Title: Signal transducer and activator of transcription (STAT5B) in Felis catus

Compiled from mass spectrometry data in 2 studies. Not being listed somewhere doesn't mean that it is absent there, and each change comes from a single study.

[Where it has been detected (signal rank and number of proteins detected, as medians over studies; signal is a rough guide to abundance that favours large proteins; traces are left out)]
- skeletal muscle — #1200 of 2100 (1 study)
- renal medulla — #1500 of 2400 (1 study)
- renal cortex — #1600 of 2600 (1 study)